## SGF73 SAGA complex subunit SGF73, Saccharomyces cerevisiae [P53165]

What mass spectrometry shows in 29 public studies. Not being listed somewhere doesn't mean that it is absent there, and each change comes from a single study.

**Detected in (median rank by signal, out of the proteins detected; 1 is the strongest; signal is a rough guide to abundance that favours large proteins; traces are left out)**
• cultured cells — no. 2200 of 3800 (25 studies, middle half 1800 to 2500)

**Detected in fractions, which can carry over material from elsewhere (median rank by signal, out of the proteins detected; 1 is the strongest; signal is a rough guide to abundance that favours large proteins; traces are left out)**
• cultured cells, chromatin — no. 660 of 4300 (2 studies, 560 to 760)

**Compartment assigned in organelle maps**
• nucleus — yeast cells

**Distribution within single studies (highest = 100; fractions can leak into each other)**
• fractions of cultured cells: crude membranes 100, whole 68, ER membranes, Rtn1 immunoisolation 61, carbonate-washed membranes 51

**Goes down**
• 46 °C for 30 min vs 25 °C, in soluble fraction of Saccharomyces cerevisiae cultures: 2.3× (n=3)
• Zeocin vs untreated, in wild-type cells, in chromatin fraction of alpha-factor G1-arrested Saccharomyces cerevisiae cells: 1.8× (n=3)

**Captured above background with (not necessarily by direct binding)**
• Hsf1 pull-down vs negative control, both after heat shock, in immunoprecipitates from Saccharomyces cerevisiae cells: quantified only in Hsf1 heat shock (n=3)

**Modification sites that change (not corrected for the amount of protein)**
• S175 phosphorylation (P53165): nitrogen starvation vs exponential growth, wild type, in Saccharomyces cerevisiae wild-type cells grown in synthetic dextrose complete medium: 1.6× lower (n=6)
• S187 phosphorylation (P53165): starvation vs exponential growth, in Saccharomyces cerevisiae BY4741 cells: 6.5× higher (n=2)
• S3 phosphorylation (P53165): nitrogen starvation vs exponential growth, wild type, in Saccharomyces cerevisiae wild-type cells grown in synthetic dextrose complete medium: 1.9× higher (n=6)
• T202 phosphorylation (P53165): nitrogen starvation vs exponential growth, wild type, in Saccharomyces cerevisiae wild-type cells grown in synthetic dextrose complete medium: 1.8× higher (n=6)